Title: Equus caballus DCPS m7GpppX diphosphatase

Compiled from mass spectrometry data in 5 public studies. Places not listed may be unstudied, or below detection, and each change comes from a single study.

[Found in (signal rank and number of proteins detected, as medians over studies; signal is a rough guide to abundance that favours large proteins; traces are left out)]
• myofibroblasts [#900 of 3200 (1 study)]
• endometrium [#1100 of 2000 (1 study)]
• superficial digital flexor tendon [#1600 of 4600 (1 study)]
• common digital extensor tendon [#1500 of 3800 (1 study)]
• deep digital flexor tendon [#1800 of 3900 (1 study)]
• articular cartilage [#1900 of 3000 (1 study)]
• right atrium [#3200 of 4800 (1 study)]